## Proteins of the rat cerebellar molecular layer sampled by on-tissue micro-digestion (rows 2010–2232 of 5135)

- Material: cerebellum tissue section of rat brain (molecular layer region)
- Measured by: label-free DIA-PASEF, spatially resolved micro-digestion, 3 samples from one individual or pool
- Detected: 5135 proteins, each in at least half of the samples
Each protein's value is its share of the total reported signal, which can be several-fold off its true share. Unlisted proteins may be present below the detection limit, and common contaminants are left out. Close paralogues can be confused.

rank	symbol	protein name	abundance (ppm)	detected in
2010	Ddx19a	RNA helicase	45	3/3
2011	Eif3g	Eukaryotic translation initiation factor 3 subunit G	45	3/3
2012	Vps16	Vacuolar protein sorting-associated protein 16 homolog	45	3/3
2013	Actl6b	Actin-like protein 6B	45	3/3
2014	Son	SON DNA and RNA binding protein	45	3/3
2015	Eny2	Transcription and mRNA export factor ENY2	45	3/3
2016	Kcnj10	ATP-sensitive inward rectifier potassium channel 10	45	3/3
2017	Eif2s2	Eukaryotic translation initiation factor 2 subunit 2	45	3/3
2018	Stam	RCG55706	45	3/3
2019	Fxyd7	FXYD domain-containing ion transport regulator 7	45	3/3
2020	Spire1	Spire-type actin nucleation factor 1	45	3/3
2021	Agrn	Agrin	45	3/3
2022	Ddx23	Probable ATP-dependent RNA helicase DDX23	45	3/3
2023	Mapk8ip3	C-Jun-amino-terminal kinase-interacting protein 3	45	3/3
2024	Cdc42bpa	Serine/threonine-protein kinase MRCK alpha	45	3/3
2025	Agap1	ArfGAP with GTPase domain, ankyrin repeat and PH domain 1	45	3/3
2026	Fsd1	Fibronectin type III and SPRY domain-containing protein 1	45	3/3
2027	Tmsb10	Thymosin beta-10	45	3/3
2028	Akr1b7	Aldo-keto reductase family 1 member B7	44	3/3
2029	Prkacb	cAMP-dependent protein kinase catalytic subunit beta	44	3/3
2030	Camsap3	Calmodulin regulated spectrin-associated protein family, member 3	44	3/3
2031	Psmd8	26S proteasome non-ATPase regulatory subunit 8	44	3/3
2032	Luzp1	Leucine zipper protein 1	44	3/3
2033	Nova2	NOVA alternative splicing regulator 2	44	3/3
2034	Fam171a2	Family with sequence similarity 171, member A2	44	3/3
2035	Qars1	Glutamine--tRNA ligase	44	3/3
2036	Dock9	Dedicator of cytokinesis 9	44	3/3
2037	Lzic	Protein LZIC	44	3/3
2038	RGD1562969_predicted	Protein tweety homolog	44	3/3
2039	Lysmd1	LysM and putative peptidoglycan-binding domain-containing protein 1	44	3/3
2040	Pecr	Peroxisomal trans-2-enoyl-CoA reductase	44	3/3
2041	Rangap1	Ran GTPase-activating protein 1	44	3/3
2042	Pbdc1	Polysaccharide biosynthesis domain containing 1	44	3/3
2043	Hsd17b8	(3R)-3-hydroxyacyl-CoA dehydrogenase	44	3/3
2044	Usp7	Ubiquitin carboxyl-terminal hydrolase 7	44	3/3
2045	Vasp	Vasodilator-stimulated phosphoprotein	44	3/3
2046	Akt1s1	AKT1 substrate 1	44	3/3
2047	Tmcc2	Transmembrane and coiled-coil domain family 2	44	3/3
2048	Pabpc4	Polyadenylate-binding protein	44	3/3
2049	Chl1	Neural cell adhesion molecule L1-like protein	44	3/3
2050	Rbm3	RNA-binding protein 3	44	3/3
2051	Ctnnd1	Catenin (Cadherin associated protein), delta 1 (Predicted), isoform CRA_a	44	3/3
2052	Appl2	DCC-interacting protein 13-beta	44	3/3
2053	Apoa4	Apolipoprotein A-IV	43	3/3
2054	Arhgap44	Rho GTPase-activating protein 44	43	3/3
2055	Ptcd3	Small ribosomal subunit protein mS39	43	3/3
2056	Hcn1	Potassium/sodium hyperpolarization-activated cyclic nucleotide-gated channel 1	43	3/3
2057	Tns3	Tensin 3	43	3/3
2058	Plcg1	1-phosphatidylinositol 4,5-bisphosphate phosphodiesterase gamma-1	43	3/3
2059	rCG_33529	RCG33529, isoform CRA_c	43	3/3
2060	Tbc1d17	TBC1 domain family member 17	43	3/3
2061	Tiam1	TIAM Rac1 associated GEF 1	43	3/3
2062	Agap3	Arf-GAP with GTPase, ANK repeat and PH domain-containing protein 3	43	3/3
2063	Gpcpd1	Glycerophosphocholine phosphodiesterase GPCPD1	43	3/3
2064	Ndufv3	NADH:ubiquinone oxidoreductase subunit V3	43	3/3
2065	Pdlim4	PDZ and LIM domain protein 4	43	3/3
2066	Tusc2	RCG25747	43	3/3
2067	Smc1a	Structural maintenance of chromosomes protein 1A	43	3/3
2068	Osbpl1a	Oxysterol-binding protein-related protein 1	43	3/3
2069	Fbxl16	F-box/LRR-repeat protein 16	43	3/3
2070	Slc25a25	Mitochondrial adenyl nucleotide antiporter SLC25A25	43	3/3
2071	Patj	InaD-like protein	43	3/3
2072	Gabrg2	Gamma-aminobutyric acid receptor subunit gamma-2	43	3/3
2073	Ccny	Cyclin Y	43	3/3
2074	Tmem38a	Trimeric intracellular cation channel type A	43	3/3
2075	Pomgnt2	Protein O-linked-mannose beta-1,4-N-acetylglucosaminyltransferase 2	43	3/3
2076	Sgtb	Small glutamine-rich tetratricopeptide repeat-containing protein beta	43	3/3
2077	Stxbp6	Syntaxin-binding protein 6	43	3/3
2078	Fam120c	Family with sequence similarity 120 member C	43	3/3
2079	Gps1	COP9 signalosome complex subunit 1	43	3/3
2080	Tra2a	Transformer 2 alpha	43	3/3
2081	Prpf3	Pre-mRNA processing factor 3	43	3/3
2082	Upf1	Regulator of nonsense transcripts 1	43	3/3
2083	Cfdp1	Craniofacial development protein 1	43	3/3
2084	Prpf6	Pre-mRNA-processing factor 6	43	3/3
2085	Lman1	Protein ERGIC-53	43	3/3
2086	Akr1e2	1,5-anhydro-D-fructose reductase	43	3/3
2087	Micu3	Calcium uptake protein 3, mitochondrial	42	3/3
2088	Slc25a46	Mitochondrial outer membrane protein SLC25A46	42	3/3
2089	Fn1	Fibronectin	42	3/3
2090	Arhgap21	Rho GTPase activating protein 21	42	3/3
2091	Tsc22d1	TSC22 domain family protein 1	42	3/3
2092	Acsl1	Long-chain-fatty-acid--CoA ligase 1	42	3/3
2093	Naa15	N(alpha)-acetyltransferase 15, NatA auxiliary subunit	42	3/3
2094	Mtmr7	Myotubularin related protein 7	42	3/3
2095	Zc2hc1a	Zinc finger C2HC domain-containing protein 1A	42	3/3
2096	Stk24	Serine/threonine-protein kinase 24	42	3/3
2097	Ndufb1	NADH dehydrogenase [ubiquinone] 1 beta subcomplex subunit 1	42	3/3
2098	Dguok	Deoxyguanosine kinase (Predicted), isoform CRA_b	42	3/3
2099	Abcb8	Mitochondrial potassium channel ATP-binding subunit	42	3/3
2100	Hsdl1	Inactive hydroxysteroid dehydrogenase-like protein 1	42	3/3
2101	Asph	Aspartyl/asparaginyl beta-hydroxylase	42	3/3
2102	Usp46	Ubiquitin carboxyl-terminal hydrolase 46	42	3/3
2103	Slc25a18	Mitochondrial glutamate carrier 2	42	3/3
2104	Fam241b	Family with sequence similarity 241 member B	42	3/3
2105	Gnl3l		42	3/3
2106	Gpx4	Phospholipid hydroperoxide glutathione peroxidase	42	3/3
2107	Cnpy3	Protein canopy homolog 3	42	3/3
2108	Cdc42bpb	Serine/threonine-protein kinase MRCK beta	42	3/3
2109	Bckdha	2-oxoisovalerate dehydrogenase subunit alpha, mitochondrial	42	3/3
2110	Pepd	Xaa-Pro dipeptidase	42	3/3
2111	Vps36	Vacuolar protein-sorting-associated protein 36	42	3/3
2112	Hdac11	Histone deacetylase 11	42	3/3
2113	Myh11	Myosin-11	42	3/3
2114	Srp68	Signal recognition particle subunit SRP68	41	3/3
2115	Hbg1	RCG39434, isoform CRA_a	41	2/3
2116	Htt	Huntingtin	41	3/3
2117	Mrpl40	Large ribosomal subunit protein mL40	41	3/3
2118	Hacd3	Very-long-chain (3R)-3-hydroxyacyl-CoA dehydratase	41	3/3
2119	Ankrd29	Ankyrin repeat domain 29	41	3/3
2120	Q7M079	Calcium-binding protein 4	41	3/3
2121	Amfr	E3 ubiquitin-protein ligase AMFR	41	3/3
2122	Aqr	RNA helicase aquarius	41	3/3
2123	Csde1	Cold shock domain-containing protein E1	41	3/3
2124	Sh3gl3	Endophilin-A3	41	3/3
2125	Ablim3	Actin binding LIM protein family, member 3	41	3/3
2126	Clvs1	Clavesin-1	41	3/3
2127	Unc13c	Protein unc-13 homolog C	41	3/3
2128	Mfn2	Mitofusin-2	41	3/3
2129	Nup214	Nucleoporin 214	41	3/3
2130	Wdr37	WD repeat-containing protein 37	41	3/3
2131	Abhd3	Phospholipase ABHD3	41	3/3
2132	Csnk1a1	Casein kinase I isoform alpha	41	3/3
2133	Pex5l	PEX5-related protein	41	3/3
2134	Brsk1	Serine/threonine-protein kinase BRSK1	41	3/3
2135	Abhd12	Lysophosphatidylserine lipase ABHD12	41	3/3
2136	Ppp1r2	Protein phosphatase inhibitor 2	41	3/3
2137	Adcy9	Adenylate cyclase type 9	41	3/3
2138	Rbm10	RNA-binding protein 10	41	3/3
2139	Dpp10	Inactive dipeptidyl peptidase 10	41	3/3
2140	Fam114a2	Family with sequence similarity 114, member A2	40	3/3
2141	Rpl27	Large ribosomal subunit protein eL27	40	3/3
2142	Diras1	RCG29222	40	3/3
2143	Znrd2	Mammary tumor virus receptor 2, isoform CRA_a	40	3/3
2144	Clns1a	Methylosome subunit pICln	40	3/3
2145	Tmx3	protein disulfide-isomerase	40	3/3
2146	Tle5	TLE family member 5	40	3/3
2147	Mthfs	5-formyltetrahydrofolate cyclo-ligase	40	3/3
2148	Pnpo	Pyridoxine-5'-phosphate oxidase	40	3/3
2149	Supv3l1	ATP-dependent RNA helicase SUPV3L1, mitochondrial	40	3/3
2150	Tubg1	Tubulin gamma-1 chain	40	3/3
2151	Nras	GTPase NRas	40	3/3
2152	Lrrc8a	Volume-regulated anion channel subunit LRRC8A	40	3/3
2153	Atg3	Ubiquitin-like-conjugating enzyme ATG3	40	3/3
2154	Cyth1	Cytohesin-1	40	3/3
2155	Trim9	E3 ubiquitin-protein ligase TRIM9	40	3/3
2156	Cbr3	Carbonyl reductase [NADPH] 3	40	3/3
2157	Vps13c	Vacuolar protein sorting 13 homolog C	40	3/3
2158	Tns1	Tensin 1	40	3/3
2159	Fermt2	FERM domain containing kindlin 2	40	3/3
2160	Lsm14b	LSM family member 14B	40	3/3
2161	Emc1	ER membrane protein complex subunit 1	40	3/3
2162	Rabep1	Rab GTPase-binding effector protein 1	40	3/3
2163	Ufc1	Ubiquitin-fold modifier-conjugating enzyme 1	40	3/3
2164	Rab3gap2	Rab3 GTPase-activating protein non-catalytic subunit	40	3/3
2165	Opcml	Opioid-binding protein/cell adhesion molecule	40	3/3
2166	Gnpda1	Glucosamine-6-phosphate isomerase	40	3/3
2167	Ppm1f	Protein phosphatase 1F	40	3/3
2168	Coq8a	Atypical kinase COQ8A, mitochondrial	40	3/3
2169	Rgs6	Regulator of G-protein signaling 6	40	3/3
2170	Snta1	Alpha-1-syntrophin	40	3/3
2171	Galk1	Galactokinase	40	3/3
2172	Farsa	Phenylalanine--tRNA ligase alpha subunit	40	3/3
2173	Comtd1	Catechol-O-methyltransferase domain containing 1	40	3/3
2174	Mtor	Serine/threonine-protein kinase mTOR	40	3/3
2175	Pmpca	Mitochondrial-processing peptidase subunit alpha	40	3/3
2176	Cavin1	Caveolae-associated protein 1	40	3/3
2177	Asmtl	Acetylserotonin O-methyltransferase-like	40	3/3
2178	Macrod1	ADP-ribose glycohydrolase MACROD1	40	3/3
2179	Acot8	Acyl-coenzyme A thioesterase 8	40	3/3
2180	Phpt1	14 kDa phosphohistidine phosphatase	40	3/3
2181	Arfgap2	ADP-ribosylation factor GTPase-activating protein 2	40	3/3
2182	Rps20	Small ribosomal subunit protein uS10	40	3/3
2183	Ap3m1	AP-3 complex subunit mu-1	40	3/3
2184	Cyld	Ubiquitin carboxyl-terminal hydrolase CYLD	40	3/3
2185	Rnf214	Ring finger protein 214	40	3/3
2186	Mtfr1l	Mitochondrial fission regulator 1-like	39	3/3
2187	Ik	Protein Red	39	3/3
2188	Rab13	Ras-related protein Rab-13	39	3/3
2189	Rap1gap2	RAP1 GTPase activating protein 2	39	3/3
2190	Bpnt1	3'(2'),5'-bisphosphate nucleotidase 1	39	3/3
2191	Cab39l	Calcium binding protein 39-like	39	3/3
2192	Psmf1	Proteasome inhibitor PI31 subunit	39	3/3
2193	Ppcs	Phosphopantothenate--cysteine ligase	39	3/3
2194	Tsnax	Translin-associated protein X	39	3/3
2195	Apool	MICOS complex subunit	39	3/3
2196	Vps51	Vacuolar protein sorting-associated protein 51 homolog	39	3/3
2197	Ubr1	E3 ubiquitin-protein ligase	39	3/3
2198	Skic8	Superkiller complex protein 8	39	3/3
2199	Emd	Emerin	39	3/3
2200	Folh1	Glutamate carboxypeptidase 2	39	3/3
2201	Scrib	Protein scribble homolog	39	3/3
2202	Ctsd	Cathepsin D	39	3/3
2203	Ptprd	protein-tyrosine-phosphatase	39	3/3
2204	Exoc3	Exocyst complex component 3	39	3/3
2205	Setd3	Actin-histidine N-methyltransferase	39	3/3
2206	Hdhd5	Haloacid dehalogenase-like hydrolase domain-containing 5	39	3/3
2207	Pacsin3	Protein kinase C and casein kinase substrate in neurons 3	39	3/3
2208	Syn3	Synapsin-3	39	3/3
2209	Acsf3	Malonate--CoA ligase ACSF3, mitochondrial	39	3/3
2210	Golga7	Golgin subfamily A member 7	39	3/3
2211	Elp1	Elongator complex protein 1	39	3/3
2212	Rpl4	Large ribosomal subunit protein uL4	39	3/3
2213	Dnajb1	DnaJ (Hsp40) homolog, subfamily B, member 1 (Predicted), isoform CRA_b	39	3/3
2214	Vps13a	Vacuolar protein sorting 13 homolog A	39	3/3
2215	Grcc10	Protein C10	39	3/3
2216	Snx17	Sorting nexin-17	39	3/3
2217	Nfs1	Cysteine desulfurase	39	3/3
2218	Wasl	Actin nucleation-promoting factor WASL	39	3/3
2219	Wipi2	WD repeat domain phosphoinositide-interacting protein 2	38	3/3
2220	Nfatc2ip	NFATC2-interacting protein	38	3/3
2221	Rpl6	Large ribosomal subunit protein eL6	38	3/3
2222	Msra	Mitochondrial peptide methionine sulfoxide reductase	38	3/3
2223	Ubap2	Ubiquitin-associated protein 2	38	3/3
2224	C8h3orf18	Uncharacterized protein	38	3/3
2225	Carhsp1	Calcium-regulated heat stable protein 1	38	3/3
2226	Asns	Asparagine synthetase [glutamine-hydrolyzing]	38	3/3
2227	Bnip1	Vesicle transport protein SEC20	38	3/3
2228	Acsl3	Fatty acid CoA ligase Acsl3	38	3/3
2229	Timm29	Uncharacterized protein RGD1309188_predicted	38	3/3
2230	Ccdc186	Coiled-coil domain containing 186	38	3/3
2231	Slc25a23	Mitochondrial adenyl nucleotide antiporter SLC25A23	38	3/3
2232	Czib	CXXC motif containing zinc binding protein	38	3/3